## PA0394 (Pyridoxal phosphate homeostasis protein) in Pseudomonas aeruginosa [P24562]

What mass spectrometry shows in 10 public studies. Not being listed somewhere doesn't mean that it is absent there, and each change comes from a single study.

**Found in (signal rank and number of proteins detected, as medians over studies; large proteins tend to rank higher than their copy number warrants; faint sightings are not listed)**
cultured cells (Pseudomonas aeruginosa with Pseudomonas phage phiKZ); no. 1400 of 3300 (1 study)
cultured cells; no. 1400 of 3100 (8 studies, middle half 1300 to 1500)
cultured cells (Pseudomonas aeruginosa with Pseudomonas phage WCHPA-P1); no. 2100 of 3400 (1 study)

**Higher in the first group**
oxaborole-resistant mutant 10 vs wild type [Pseudomonas aeruginosa cultured in LB medium to early stationary phase]: 1.7× (n=4)
10 µM D3 vs DMSO [Pseudomonas aeruginosa PAO1 cells]: 1.5× (n=4)

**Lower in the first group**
carbenicillin (4 h) vs untreated 4 h control [Pseudomonas aeruginosa clinical isolate LESB58 grown in cation-adjusted Mueller-Hinton broth]: 1.9× (n=4)